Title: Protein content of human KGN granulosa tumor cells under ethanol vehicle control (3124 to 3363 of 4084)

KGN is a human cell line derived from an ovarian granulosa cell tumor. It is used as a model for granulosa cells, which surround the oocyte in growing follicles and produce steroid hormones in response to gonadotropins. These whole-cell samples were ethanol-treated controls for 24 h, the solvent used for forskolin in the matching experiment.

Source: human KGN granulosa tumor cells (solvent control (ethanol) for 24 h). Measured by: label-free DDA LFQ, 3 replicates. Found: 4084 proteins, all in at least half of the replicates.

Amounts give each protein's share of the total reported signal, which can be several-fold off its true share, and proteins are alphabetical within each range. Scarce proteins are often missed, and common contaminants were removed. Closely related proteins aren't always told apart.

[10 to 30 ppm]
Arylacetamide deacetylase (AADAC) [P22760]; Alanyl-tRNA editing protein Aarsd1 (AARSD1) [Q9BTE6]; Acyl-CoA-binding domain-containing protein 5 (ACBD5) [Q5T8D3]; Acyl-CoA-binding domain-containing protein 6 (ACBD6) [Q9BR61]; Activin receptor type-1 (ACVR1) [Q04771]; 1-acyl-sn-glycerol-3-phosphate acyltransferase gamma (AGPAT3) [Q9NRZ7]; MICOS complex subunit MIC27 (APOOL) [Q6UXV4]; Arf-GAP with Rho-GAP domain, ANK repeat and PH domain-containing protein 1 (ARAP1) [Q96P48]; Rho GTPase-activating protein 10 (ARHGAP10) [A1A4S6].
Rho guanine nucleotide exchange factor 6 (ARHGEF6) [Q15052]; ADP-ribosylation factor-like protein 2-binding protein (ARL2BP) [Q9Y2Y0]; Ubiquitin-like protein ATG12 (ATG12) [O94817]; Ataxin-2 (ATXN2) [Q99700]; Bcl2-associated agonist of cell death (BAD) [Q92934]; Breast cancer anti-estrogen resistance protein 1 (BCAR1) [P56945]; Bcl-2-like protein 1 (BCL2L1) [Q07817]; TATA-binding protein-associated factor 172 (BTAF1) [O14981]; Ester hydrolase C11orf54 (C11orf54) [Q9H0W9].
C2 domain-containing protein 2 (C2CD2) [Q9Y426]; UPF0598 protein C8orf82 (C8orf82) [Q6P1X6]; Calcium/calmodulin-dependent protein kinase type 1 (CAMK1) [Q14012]; Calcium/calmodulin-dependent protein kinase type IV (CAMK4) [Q16566]; Caspase recruitment domain-containing protein 16 (CARD16) [Q5EG05]; Caveolae-associated protein 2 (CAVIN2) [O95810]; Coiled-coil and C2 domain-containing protein 1B (CC2D1B) [Q5T0F9]; Cell cycle progression protein 1 (CCPG1) [Q9ULG6]; Cell division cycle protein 23 homolog (CDC23) [Q9UJX2].
Cyclin-dependent kinase 17 (CDK17) [Q00537]; Charged multivesicular body protein 1b (CHMP1B) [Q7LBR1]; Charged multivesicular body protein 2b (CHMP2B) [Q9UQN3]; CLIP-associating protein 2 (CLASP2) [O75122]; Cap-specific mRNA (nucleoside-2'-O-)-methyltransferase 1 (CMTR1) [Q8N1G2]; Conserved oligomeric Golgi complex subunit 1 (COG1) [Q8WTW3]; Conserved oligomeric Golgi complex subunit 3 (COG3) [Q96JB2]; Conserved oligomeric Golgi complex subunit 4 (COG4) [Q9H9E3]; Conserved oligomeric Golgi complex subunit 5 (COG5) [Q9UP83].
COMM domain-containing protein 1 (COMMD1) [Q8N668]; COMM domain-containing protein 2 (COMMD2) [Q86X83]; COMM domain-containing protein 6 (COMMD6) [Q7Z4G1]; COP9 signalosome complex subunit 7b (COPS7B) [Q9H9Q2]; Cytochrome c oxidase copper chaperone (COX17) [Q14061]; Cleavage and polyadenylation specificity factor subunit 4 (CPSF4) [O95639]; Quinone oxidoreductase-like protein 1 (CRYZL1) [O95825]; Cleavage stimulation factor subunit 2 tau variant (CSTF2T) [Q9H0L4]; Di-N-acetylchitobiase (CTBS) [Q01459].
Spliceosome-associated protein CWC15 homolog (CWC15) [Q9P013]; Lariat debranching enzyme (DBR1) [Q9UK59]; Probable ATP-dependent RNA helicase DDX56 (DDX56) [Q9NY93]; DENN domain-containing protein 10 (DENND10/DENND10P1) [Q8TCE6]; DEP domain-containing mTOR-interacting protein (DEPTOR) [Q8TB45]; D-glutamate cyclase, mitochondrial (DGLUCY) [Q7Z3D6]; Dehydrogenase/reductase SDR family member 1 (DHRS1) [Q96LJ7]; 2-oxoadipate dehydrogenase complex component E1 (DHTKD1) [Q96HY7]; Pre-mRNA-splicing factor ATP-dependent RNA helicase DHX16 (DHX16) [O60231].
DnaJ homolog subfamily B member 12 (DNAJB12) [Q9NXW2]; DnaJ homolog subfamily C member 1 (DNAJC1) [Q96KC8]; 5-hydroxymethyl-dUMP N-hydrolase (DNPH1) [O43598]; Deoxynucleotidyltransferase terminal-interacting protein 2 (DNTTIP2) [Q5QJE6]; Protein Dr1 (DR1) [Q01658]; ER degradation-enhancing alpha-mannosidase-like protein 3 (EDEM3) [Q9BZQ6]; Very long chain fatty acid elongase 5 (ELOVL5) [Q9NYP7]; Elongator complex protein 2 (ELP2) [Q6IA86]; Ribosomal RNA small subunit methyltransferase NEP1 (EMG1) [Q92979].
Echinoderm microtubule-associated protein-like 3 (EML3) [Q32P44]; Exosome complex component 10 (EXOSC10) [Q01780]; Exostosin-like 2 (EXTL2) [Q9UBQ6]; IgG receptor FcRn large subunit p51 (FCGRT) [P55899]; Fibroblast growth factor 2 (FGF2) [P09038]; Filamin A-interacting protein 1-like (FILIP1L) [Q4L180]; Formin-binding protein 1-like (FNBP1L) [Q5T0N5]; Protein furry homolog-like (FRYL) [O94915]; GDP-fucose protein O-fucosyltransferase 4 (FUT11) [Q495W5].
UDP-glucose 4-epimerase (GALE) [Q14376]; Gem-associated protein 4 (GEMIN4) [P57678]; Geranylgeranyl pyrophosphate synthase (GGPS1) [O95749]; Growth hormone-inducible transmembrane protein (GHITM) [Q9H3K2]; Glucose-induced degradation protein 8 homolog (GID8) [Q9NWU2]; Golgi phosphoprotein 3 (GOLPH3) [Q9H4A6]; Glutathione peroxidase 1 (GPX1) [P07203]; GRIP1-associated protein 1 (GRIPAP1) [Q4V328]; Glutathione S-transferase Mu 2 (GSTM2) [P28161].
General transcription factor 3C polypeptide 1 (GTF3C1) [Q12789]; General transcription factor 3C polypeptide 5 (GTF3C5) [Q9Y5Q8]; Hepatoma-derived growth factor-related protein 3 (HDGFL3) [Q9Y3E1]; Haloacid dehalogenase-like hydrolase domain-containing protein 2 (HDHD2) [Q9H0R4]; High mobility group nucleosome-binding domain-containing protein 4 (HMGN4) [O00479]; Importin-11 (IPO11) [Q9UI26]; ER lumen protein-retaining receptor 2 (KDELR2/KDELR1) [P33947]; Kinesin-like protein KIF3A (KIF3A) [Q9Y496]; Lipid droplet-associated hydrolase (LDAH) [Q9H6V9].
RNA polymerase-associated protein LEO1 (LEO1) [Q8WVC0]; Volume-regulated anion channel subunit LRRC8D (LRRC8D) [Q7L1W4]; U6 snRNA-associated Sm-like protein LSm1 (LSM1) [O15116]; ADP-ribose glycohydrolase MACROD1 (MACROD1) [Q9BQ69]; m-AAA protease-interacting protein 1, mitochondrial (MAIP1) [Q8WWC4]; Epididymis-specific alpha-mannosidase (MAN2B2) [Q9Y2E5]; Beta-mannosidase (MANBA) [O00462]; E3 ubiquitin-protein ligase MARCHF5 (MARCHF5) [Q9NX47]; Serine/threonine-protein kinase MARK2 (MARK2) [Q7KZI7].
Microfibrillar-associated protein 1 (MFAP1) [P55081]; Mitofusin-2 (MFN2) [O95140]; MICOS complex subunit MIC13 (MICOS13) [Q5XKP0]; M-phase phosphoprotein 8 (MPHOSPH8) [Q99549]; Methylthioribose-1-phosphate isomerase (MRI1) [Q9BV20]; Large ribosomal subunit protein uL2m (MRPL2) [Q5T653]; Large ribosomal subunit protein uL30m (MRPL30) [Q8TCC3]; Large ribosomal subunit protein mL40 (MRPL40) [Q9NQ50]; Large ribosomal subunit protein mL46 (MRPL46) [Q9H2W6].
Small ribosomal subunit protein uS17m (MRPS17) [Q9Y2R5]; Bifunctional methylenetetrahydrofolate dehydrogenase/cyclohydrolase, mitochondrial (MTHFD2) [P13995]; Phosphatidylinositol-3,5-bisphosphate 3-phosphatase MTMR2 (MTMR2) [Q13614]; Myosin light chain 6B (MYL6B) [P14649]; Asparaginyl-tRNA synthetase (NARS2) [Q96I59]; Probable N-acetyltransferase 14 (NAT14) [Q8WUY8]; Neurobeachin (NBEA) [Q8NFP9]; Condensin complex subunit 2 (NCAPH) [Q15003]; Nuclear receptor coactivator 5 (NCOA5) [Q9HCD5].
Nuclear receptor corepressor 1 (NCOR1) [O75376]; Nuclear receptor corepressor 2 (NCOR2) [Q9Y618]; NADH dehydrogenase [ubiquinone] 1 alpha subcomplex subunit 11 (NDUFA11) [Q86Y39]; Negative elongation factor A (NELFA) [Q9H3P2]; Nuclear factor 1 B-type (NFIB) [O00712]; Cysteine desulfurase (NFS1) [Q9Y697]; 60S ribosome subunit biogenesis protein NIP7 homolog (NIP7) [Q9Y221]; NF-kappa-B-repressing factor (NKRF) [O15226]; Polynucleotide 5'-hydroxyl-kinase NOL9 (NOL9) [Q5SY16].
Nucleolar protein 14 (NOP14) [P78316]; Cytosolic Fe-S cluster assembly factor NUBP1 (NUBP1) [P53384]; NudC domain-containing protein 3 (NUDCD3) [Q8IVD9]; Nuclear pore complex protein Nup50 (NUP50) [Q9UKX7]; Protein OS-9 (OS9) [Q13438]; Oxysterol-binding protein-related protein 11 (OSBPL11) [Q9BXB4]; Oxysterol-binding protein-related protein 2 (OSBPL2) [Q9H1P3]; Oxysterol-binding protein-related protein 3 (OSBPL3) [Q9H4L5]; OTU domain-containing protein 7B (OTUD7B) [Q6GQQ9].
RNA polymerase II-associated factor 1 homolog (PAF1) [Q8N7H5]; Protein mono-ADP-ribosyltransferase PARP12 (PARP12) [Q9H0J9]; Protein PAXX (PAXX) [Q9BUH6]; Phosducin-like protein 3 (PDCL3) [Q9H2J4]; Polyhomeotic-like protein 2 (PHC2) [Q8IXK0]; Pleckstrin homology-like domain family B member 2 (PHLDB2) [Q86SQ0]; PTB-containing, cubilin and LRP1-interacting protein (PID1) [Q7Z2X4]; Peptidyl-prolyl cis-trans isomerase NIMA-interacting 4 (PIN4) [Q9Y237]; Pirin (PIR) [O00625].
Plakophilin-2 (PKP2) [Q99959]; RNA-binding protein PNO1 (PNO1) [Q9NRX1]; Protein O-glucosyltransferase 3 (POGLUT3) [Q7Z4H8]; DNA polymerase epsilon subunit 3 (POLE3) [Q9NRF9]; Peptidyl-prolyl cis-trans isomerase-like 4 (PPIL4) [Q8WUA2]; Inositol hexakisphosphate and diphosphoinositol-pentakisphosphate kinase 2 (PPIP5K2) [O43314]; Protein phosphatase 1F (PPM1F) [P49593]; Protein phosphatase 1 regulatory subunit 12C (PPP1R12C) [Q9BZL4]; Serine/threonine-protein phosphatase 4 regulatory subunit 2 (PPP4R2) [Q9NY27].
Protein kinase C delta type (PRKCD) [Q05655]; Polypyrimidine tract-binding protein 2 (PTBP2) [Q9UKA9]; Phosphatidylinositol 3,4,5-trisphosphate 3-phosphatase and dual-specificity protein phosphatase PTEN (PTEN) [P60484]; Receptor-type tyrosine-protein phosphatase eta (PTPRJ) [Q12913]; Receptor-type tyrosine-protein phosphatase S (PTPRS) [Q13332]; Pyrroline-5-carboxylate reductase 3 (PYCR3) [Q53H96]; Ras-related protein Rab-27A (RAB27A) [P51159]; Ras-related protein Rab-5A (RAB5A) [P20339]; Geranylgeranyl transferase type-2 subunit alpha (RABGGTA) [Q92696].
Ran-binding protein 6 (RANBP6) [O60518]; Ras-related protein Rap-2c (RAP2C) [Q9Y3L5]; Retinoblastoma-associated protein (RB1) [P06400]; Pre-mRNA-splicing factor RBM22 (RBM22) [Q9NW64]; Replication factor C subunit 1 (RFC1) [P35251]; Replication factor C subunit 3 (RFC3) [P40938]; Rapamycin-insensitive companion of mTOR (RICTOR) [Q6R327]; Ras and Rab interactor 2 (RIN2) [Q8WYP3]; E3 ubiquitin-protein ligase RING1 (RING1) [Q06587].
Ribonuclease H2 subunit A (RNASEH2A) [O75792]; Regulation of nuclear pre-mRNA domain-containing protein 1A (RPRD1A) [Q96P16]; Regulation of nuclear pre-mRNA domain-containing protein 2 (RPRD2) [Q5VT52]; Ribosomal protein S6 kinase beta-1 (RPS6KB1) [P23443]; Ribosomal RNA processing protein 1 homolog B (RRP1B) [Q14684]; RNA polymerase-associated protein RTF1 homolog (RTF1) [Q92541]; Protein SCAF11 (SCAF11) [Q99590]; Protein SCO1 homolog, mitochondrial (SCO1) [O75880]; SCY1-like protein 2 (SCYL2) [Q6P3W7].
Protein transport protein Sec23B (SEC23B) [Q15437]; Translocation protein SEC62 (SEC62) [Q99442]; Serine hydroxymethyltransferase, cytosolic (SHMT1) [P34896]; SID1 transmembrane family member 2 (SIDT2) [Q8NBJ9]; Mitochondrial carnitine/acylcarnitine carrier protein (SLC25A20) [O43772]; Equilibrative nucleoside transporter 1 (SLC29A1) [Q99808]; Solute carrier family 2, facilitated glucose transporter member 3 (SLC2A3/SLC2A14) [P11169]; Solute carrier family 35 member E1 (SLC35E1) [Q96K37]; Stromal membrane-associated protein 1 (SMAP1) [Q8IYB5].
Sphingomyelin phosphodiesterase 4 (SMPD4) [Q9NXE4]; Serine palmitoyltransferase 2 (SPTLC2) [O15270]; SRSF protein kinase 2 (SRPK2) [P78362]; RNA polymerase II subunit A C-terminal domain phosphatase SSU72 (SSU72) [Q9NP77]; Serine/threonine-protein kinase 38 (STK38) [Q15208]; Syntaxin-16 (STX16) [O14662]; Tax1-binding protein 1 (TAX1BP1) [Q86VP1]; TBC1 domain family member 10B (TBC1D10B) [Q4KMP7]; TBC1 domain family member 4 (TBC1D4) [O60343].
Testis-expressed protein 264 (TEX264) [Q9Y6I9]; Probable tRNA(His) guanylyltransferase (THG1L) [Q9NWX6]; Mitochondrial import inner membrane translocase subunit Tim9 (TIMM9) [Q9Y5J7]; Metalloproteinase inhibitor 1 (TIMP1) [P01033]; Translation machinery-associated protein 16 (TMA16) [Q96EY4]; Calcium load-activated calcium channel (TMCO1) [Q9UM00]; Transmembrane emp24 domain-containing protein 1 (TMED1) [Q13445]; Transmembrane protein 106B (TMEM106B) [Q9NUM4]; Transmembrane protein 245 (TMEM245) [Q9H330].
Transmembrane protein 41B (TMEM41B) [Q5BJD5]; Tumor necrosis factor receptor superfamily member 10B (TNFRSF10B) [O14763]; TOM1-like protein 2 (TOM1L2) [Q6ZVM7]; EKC/KEOPS complex subunit TP53RK (TP53RK) [Q96S44]; Thiopurine S-methyltransferase (TPMT) [P51580]; Tumor necrosis factor receptor type 1-associated DEATH domain protein (TRADD) [Q15628]; Trafficking protein particle complex subunit 8 (TRAPPC8) [Q9Y2L5]; Transcription intermediary factor 1-alpha (TRIM24) [O15164]; Telomerase RNA component interacting RNase (TRIR) [Q9BQ61].
Tetraspanin-6 (TSPAN6) [O43657]; Gamma-tubulin complex component 3 (TUBGCP3) [Q96CW5]; Gamma-taxilin (TXLNG) [Q9NUQ3]; Thioredoxin-like protein 4A (TXNL4A) [P83876]; Ubiquitin-conjugating enzyme E2 G1 (UBE2G1) [P62253]; Ubiquitin-conjugating enzyme E2 R2 (UBE2R2) [Q712K3]; Ubiquitin domain-containing protein UBFD1 (UBFD1) [O14562]; Putative E3 ubiquitin-protein ligase UBR7 (UBR7) [Q8N806]; Ubiquinol-cytochrome c reductase complex assembly factor 2 (UQCC2) [Q9BRT2].
Ubiquitin carboxyl-terminal hydrolase 11 (USP11) [P51784]; Ubiquitin carboxyl-terminal hydrolase 48 (USP48) [Q86UV5]; Deubiquitinating protein VCPIP1 (VCPIP1) [Q96JH7]; Intermembrane lipid transfer protein VPS13A (VPS13A) [Q96RL7]; Vacuolar protein sorting-associated protein 33B (VPS33B) [Q9H267]; Vacuolar protein-sorting-associated protein 36 (VPS36) [Q86VN1]; Vacuolar protein sorting-associated protein 37A (VPS37A) [Q8NEZ2]; Vacuolar protein sorting-associated protein 37B (VPS37B) [Q9H9H4]; Serine/threonine-protein kinase VRK1 (VRK1) [Q99986].
WD repeat-containing protein 75 (WDR75) [Q8IWA0]; WD repeat domain phosphoinositide-interacting protein 2 (WIPI2) [Q9Y4P8]; Pre-mRNA-splicing factor SYF1 (XAB2) [Q9HCS7]; 3'-5' RNA helicase YTHDC2 (YTHDC2) [Q9H6S0]; Palmitoyltransferase ZDHHC5 (ZDHHC5) [Q9C0B5]; mRNA decay activator protein ZFP36L1 (ZFP36L1) [Q07352].